== PPP1R37, Protein phosphatase 1 regulatory subunit 37 in Homo sapiens ==

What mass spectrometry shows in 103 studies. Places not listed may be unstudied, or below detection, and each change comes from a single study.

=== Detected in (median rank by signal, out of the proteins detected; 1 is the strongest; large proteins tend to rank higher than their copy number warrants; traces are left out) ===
HCCLM3 cells: no. 2000 of 5800 (1 study)
liver: no. 2700 of 6600 (2 studies, 1700 to 3600)
COR-L24 cells: no. 3500 of 8500 (1 study)
renal proximal tubular epithelial cells (Homo sapiens with BK polyomavirus): no. 3200 of 6400 (1 study)
TT cells: no. 3600 of 8100 (1 study)
HT-29 cells: no. 3800 of 9100 (3 studies, 3800 to 5400)
SK-MEL-28 cells: no. 4300 of 11000 (1 study)
22Rv1 cells: no. 3600 of 7300 (1 study)
MDA-MB-468 cells: no. 4000 of 8800 (2 studies, 3500 to 4600)
BT-20 cells: no. 3900 of 8100 (1 study)
renal proximal tubular epithelial cells: no. 3600 of 6400 (1 study)
HFFF2 cells (Homo sapiens with Human betaherpesvirus 5): no. 3700 of 6800 (1 study)
mammary epithelial and breast cancer cell lines: no. 3000 of 4300 (1 study)
MNT-1 cells: no. 3500 of 5800 (2 studies, 2500 to 4400)
kidney tubular epithelial cells: no. 4400 of 9200 (1 study)
colon cancer cells: no. 3600 of 6100 (1 study)
LM2 cells: no. 4000 of 7400 (1 study)
K029A cells: no. 3800 of 6600 (1 study)
MCF7 and T47D cells: no. 4100 of 7400 (1 study)
A431 cells: no. 4300 of 7900 (1 study)
LS180 cells: no. 5100 of 11000 (1 study)
MCF-7 cells: no. 4200 of 7400 (11 studies, middle half 3200 to 4600)
fibroblasts (Homo sapiens with Murine respirovirus): no. 4200 of 7300 (1 study)
retinal pigment epithelium: no. 4100 of 7100 (1 study)
HFFF2 cells: no. 4000 of 6700 (1 study)
GAMG cells: no. 4000 of 6600 (1 study)
iPSC-derived neuronal cells: no. 4300 of 7600 (1 study)
Calu-3 cells (Homo sapiens with Severe acute respiratory syndrome coronavirus 2): no. 4300 of 7400 (1 study)
BLM cells: no. 4400 of 7700 (1 study)
SK-MEL-2 cells: no. 4500 of 8000 (1 study)
SKOV3-IP1 cells: no. 4000 of 6300 (1 study)
SK-MEL-147 cells: no. 4500 of 8000 (1 study)
fibroblasts: no. 4200 of 7000 (2 studies, 4200 to 4300)
BT-474 cells: no. 4500 of 8000 (2 studies, 4000 to 5100)
iPSC-derived dopaminergic neurons: no. 4800 of 8800 (1 study)
HPAC cells: no. 4000 of 6100 (1 study)
MDA-MB-231 cells: no. 5000 of 9300 (4 studies, 3600 to 6500)
melanoma cells: no. 4500 of 7400 (1 study)
LPS141 cells: no. 4700 of 8200 (1 study)
MEL202 R625G-DEG cells: no. 4700 of 7900 (1 study)
A549 cells (Homo sapiens with Influenza A virus): no. 4900 of 8600 (1 study)
prefrontal cortex: no. 4900 of 8500 (1 study)
iPSC-derived retinal pigment epithelium: no. 4700 of 7600 (1 study)
LS1034 cells: no. 4800 of 7900 (1 study)
HFFF-TERT fibroblasts (Homo sapiens with Human betaherpesvirus 5): no. 4500 of 7000 (2 studies, 3900 to 5100)
NCI-H1975 cells: no. 4800 of 7900 (1 study)
lung: no. 5400 of 9800 (2 studies, 3900 to 6900)
osteoblasts: no. 4600 of 7100 (1 study)
transplanted colon organoids: no. 4500 of 6700 (1 study)
DLD-1 cells: no. 5400 of 9300 (2 studies, 4300 to 6600)
MIA PaCa-2 cells: no. 4700 of 7000 (1 study)
mesangial cells: no. 4700 of 6800 (1 study)
hTERT RPE-1 cells: no. 5000 of 7800 (2 studies, 4400 to 5600)
Huh7 cells (Homo sapiens with MERS coronavirus): no. 4700 of 6900 (1 study)
induced pluripotent stem cells: no. 4800 of 7200 (1 study)
U2OS cells: no. 4900 of 7400 (3 studies, 3800 to 5800)
bone marrow mesenchymal stem cells: no. 4800 of 7100 (1 study)
fibroblasts (Homo sapiens with Human betaherpesvirus 5): no. 4800 of 6900 (1 study)
lentoid bodies: no. 5400 of 8700 (1 study)
WM239A cells: no. 4900 of 7200 (1 study)
valve interstitial cells: no. 5000 of 7600 (1 study)
1321N1 cells: no. 6100 of 11000 (1 study)
U-87 MG cells: no. 5100 of 7400 (1 study)
foreskin fibroblasts: no. 5600 of 9000 (1 study)
cerebral organoids: no. 5300 of 7800 (1 study)
HEK293 cells: no. 6400 of 11000 (1 study)
prostate cancer cells: no. 6000 of 9600 (1 study)
Huh7 cells: no. 6200 of 10000 (2 studies, 5900 to 6500)
HCT116 cells: no. 5400 of 7800 (3 studies, 3800 to 6500)
SH-SY5Y cells: no. 6200 of 9400 (3 studies, 5900 to 6300)
embryoid bodies: no. 6400 of 9500 (1 study)
head and neck squamous cell carcinoma tumor: no. 6300 of 9200 (1 study)
embryonic stem cells: no. 6300 of 9300 (2 studies, 6300 to 6400)
colorectal tumor: no. 6600 of 10000 (1 study)
Merkel cell carcinoma xenograft tumor (Homo sapiens with Mus musculus): no. 7100 of 11000 (1 study)

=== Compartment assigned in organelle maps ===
cytosol, including cytoskeleton: HCC827 cells, NCI-H322 cells
cytosol: HEK293 cells, SGBS preadipocytes, iNeurons

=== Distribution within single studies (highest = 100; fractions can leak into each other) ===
kidney cancer cell lines 100, central nervous system cancer cell lines 76, breast cancer cell lines 70, endometrium cancer cell lines 68, down to haematopoietic and lymphoid cancer cell lines 31
HCC70 cells 100, MCF7 cells 95, SK-BR-3 cells 87, HCC1954 cells 70, down to HCC1569 cells 41
HCC1419 cells 100, MCF7 cells 90, HCC38 cells 84, BT-20 cells 80, down to MDA-MB-157 cells 40
SUM185PE cells 100, MDA-MB-453 cells 89, MDA-MB-468 cells 67, HCC2157 cells 58, down to HCC1599 cells 37
SK-MEL-1 cells 100, SH-4 cells 42, RPMI-7951 cells 22, G-361 cells 22, down to A375 cells 13
COG-LL-394h cells 100, COG-LL-355h cells 93, SUP-B15 cells 93, MHH-CALL-4 cells 93, down to MN-60 cells 27
TT cells 100, COR-L24 cells 93, SU.86.86 cells 6
MCF7 cells 100, A431 cells 63, SK-MEL-2 cells 56, BLM cells 56, down to K562 cells 17
PANC-1 cells 100, HPAC cells 29, Panc 10.05 cells 19, MIA PaCa-2 cells 16, down to AsPC-1 cells 9

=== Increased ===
cultured human cells; FBL knockdown vs scrambled control, 96 h: 1.4-fold (n=3)
human neural stem cells differentiated in culture for 14 days vs human neural stem cells in culture; 14 days of differentiation (PBS) vs undifferentiated: 1.9-fold (n=3)
H9 human embryonic stem cells differentiating into induced neurons by NGN2 induction; day 6 vs day 0 of neuronal differentiation: 1.5-fold (n=2)
H9 human embryonic stem cells differentiating into induced neurons by NGN2 induction; day 12 vs day 0 of neuronal differentiation: 1.6-fold (n=2)
human iPSC-derived cells carrying doxycycline-inducible NGN2, cultured feeder-free; day 7 of neuronal induction vs undifferentiated iPSCs: 2.4-fold (n=3)
human iPSC-derived cells carrying doxycycline-inducible NGN2, cultured feeder-free; day 14 of neuronal induction vs undifferentiated iPSCs: 2.8-fold (n=3)
human induced pluripotent stem cells differentiated into keratinocytes in culture; day 17 of differentiation vs day 0: 2.6-fold (n=5)
human KOLF2.1J iPSCs differentiated into neurons in culture; day 10 of neuronal differentiation vs undifferentiated iPSCs: 2.1-fold (n=5)
human KOLF2.1J iPSCs differentiated into neurons in culture; day 14 of neuronal differentiation vs undifferentiated iPSCs: 1.8-fold (n=5)
human KOLF2.1J iPSCs differentiated into neurons in culture; day 21 of neuronal differentiation vs undifferentiated iPSCs: 2.1-fold (n=5)
human KOLF2.1J iPSCs differentiated into neurons in culture; day 28 of neuronal differentiation vs undifferentiated iPSCs: 2.2-fold (n=5)
human Ff-I01 iPSCs differentiated into hepatocyte-like cells in 2D culture; day 21 of differentiation vs day 0 iPSCs: 2-fold (n=3)
human jejunal enteroids derived from adult stem cells; apical-out suspension culture vs Matrigel culture, both in differentiation medium for 6 days: 4.4-fold (n=4)
human MCF7 breast cancer cells; long-term estrogen-deprived (LTED) cells in their own estrogen-free medium vs parental cells in normal medium: 1.6-fold (n=3)
human MCF7 breast cancer cells; long-term estrogen deprivation vs parental regular medium: 1.7-fold (n=3)

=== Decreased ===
patient-derived GNS166 glioma stem cells cultured as adherent neural stem cell cultures; 5 µM FRB44 vs untreated: 1.5-fold (n=4)
proliferative early-passage human IMR90 lung fibroblasts; DMAG-17 (3 days) vs untreated: 2.1-fold (n=3)
human Ff-I01 iPSCs differentiated into hepatocyte-like cells in 2D culture; day 7 of differentiation vs day 0 iPSCs: 2.1-fold (n=3)
human K029A melanoma cells; chronic BRAF-inhibitor resistant vs parental, both DMSO-treated: 3.2-fold (n=3)

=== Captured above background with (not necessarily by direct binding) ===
streptavidin pull-downs from human A2780 ovarian cancer cells expressing mycBirA*; mycBirA*-Rab11a vs mycBirA* alone: quantified only in Rab11a (n=4)
streptavidin pull-downs from human A2780 ovarian cancer cells expressing mycBirA*; mycBirA*-Rab25 vs mycBirA* alone: quantified only in Rab25 (n=4)
BirA*-FLAG bait BioID streptavidin pull-downs from human Flp-In T-REx 293 cells; Kir2.1 Δ314-315 mutant BioID vs transmembrane control BioID: quantified only in Kir2.1 mutant (n=3)
Strep-Tactin pull-downs from human HEK293 Flp-In T-REx cells stably expressing Strep-HA tagged bait proteins; PP1alpha pull-down vs GFP alone: 1100-fold (n=3)
anti-FLAG pull-downs from human HEK293T cells; PPP1CA-FLAG pull-down (non-targeting siRNA) vs empty FLAG vector: quantified only in PPP1CA siCTRL (n=3)
anti-FLAG pull-downs from human HEK293T cells; PPP1CA-FLAG pull-down (URI1 siRNA) vs empty FLAG vector: quantified only in PPP1CA siURI1 (n=3)
streptavidin pull-downs from human HEK293 T-REx cells expressing BirA*-FLAG fusions, induced with tetracycline and treated with biotin; EPHA2-BirA*-FLAG BioID vs YFP-BirA*-FLAG control: 5.8-fold (n=3)
streptavidin pull-downs from human hTERT RPE-1 cells after biotin labelling; BirA*-OPTN pull-down vs BirA* alone: quantified only in BirA*-OPTN (n=3)
streptavidin pull-downs from human hTERT RPE-1 cells after biotin labelling; OPTN E50K-BirA* pull-down vs BirA* alone: 2.8-fold (n=2)

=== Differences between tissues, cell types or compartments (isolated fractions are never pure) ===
Homo sapiens CD4+ T cells; membrane/organelle fraction vs cytosol, resting cells: 2-fold lower (n=3)

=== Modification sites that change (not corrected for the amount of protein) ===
S561 phosphorylation (O75864): human 59M ovarian cancer cells; CT45 siRNA vs control siRNA, untreated: 1.7-fold lower (n=4)
S561 phosphorylation (O75864): human 59M ovarian cancer cells; CT45 siRNA vs control siRNA, carboplatin: 2.1-fold lower (n=4)
S561 phosphorylation (O75864): human retinal pigment epithelial cells; okadaic acid vs untreated: 1.3-fold lower (n=3)
S561 phosphorylation (O75864): human RPE-1 retinal pigment epithelial cells; DYRK1A(WT)-SFB overexpression vs parental: 1.5-fold lower (n=4)
S561 phosphorylation (O75864): human RPE-1 retinal pigment epithelial cells; kinase-dead DYRK1A(K188R)-SFB vs wild-type DYRK1A-SFB overexpression: 1.4-fold higher (n=4)
S576 phosphorylation (O75864): human OVCAR5 ovarian cancer cells; cisplatin for 24 h vs untreated, V5-CT45 cells: 2.5-fold lower (n=4)
S591 phosphorylation (O75864): human cardiac myocytes (HCM) in culture; 10% serum (10 min) vs untreated: 11-fold lower (n=4)
S597 phosphorylation (O75864): human BT-474 cells; 10% serum (10 min) vs untreated: 290-fold lower (n=4)
S597 phosphorylation (O75864): human cardiac myocytes (HCM) in culture; 10% serum (10 min) vs untreated: 110-fold lower (n=4)
S597 phosphorylation (O75864): human DLD-1 cells; 10% serum (10 min) vs untreated: 9.5-fold lower (n=4)
S597 phosphorylation (O75864): human ML-1 cells; 10% serum (10 min) vs untreated: 26-fold lower (n=4)
T588 phosphorylation (O75864): human HaCaT cells; 10% serum (10 min) vs untreated: 49-fold lower (n=4)